CPP1 Protein CHAPERONE-LIKE PROTEIN OF POR1, chloroplastic in Arabidopsis thaliana

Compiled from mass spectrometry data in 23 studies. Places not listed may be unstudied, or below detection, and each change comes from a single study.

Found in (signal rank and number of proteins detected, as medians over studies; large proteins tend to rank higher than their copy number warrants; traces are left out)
shoot | rank 1700 of 4400 (5 studies, 1300 to 1800)
leaf | rank 1400 of 3200 (2 studies, 1100 to 1800)
rosette | rank 1900 of 4600 (2 studies, 1700 to 2000)
root | rank 2700 of 7300 (2 studies, 2300 to 3100)
seedling | rank 2200 of 4300 (7 studies, 1200 to 4400)
whole plant | rank 2800 of 4600 (5 studies, 1700 to 3600)
seed | rank 5100 of 7800 (1 study)

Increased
96 h white light vs 0 h (etiolated), in whole seedlings of Arabidopsis thaliana Col-0 grown 3 days in the dark: 2.5× (n=3)

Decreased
Cvi-0 vs Col-0, imbibed seeds, polysomal fraction, in seeds of Arabidopsis thaliana accession Cvi-0 vs seeds of Arabidopsis thaliana accession Col-0: 3.2× (n=3)
cycloheximide (24 h) vs no cycloheximide (24 h), wild type, in 15-day-old Arabidopsis thaliana Col-0 seedlings grown on MS agar with 1% sucrose: 2× (n=5)
carbon starvation vs control with carbon, in Arabidopsis thaliana Col-0 plants: 2.2× (n=4)
nitrogen starvation vs control with nitrogen, in Arabidopsis thaliana Col-0 plants: 11× (n=4)
carbon starvation vs control with carbon, in atg5 knockout, in Arabidopsis thaliana plants: 2.5× (n=4)
nitrogen starvation vs control with nitrogen, in atg5 knockout, in Arabidopsis thaliana plants: 7.9× (n=4); this study has 4 more such comparisons

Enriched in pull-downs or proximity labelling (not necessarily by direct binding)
PNET1-TurboID pull-down vs wild type, in streptavidin pull-downs of biotinylated proteins from 4-day-old Arabidopsis thaliana seedlings: quantified only in PNET1-TurboID (n=2)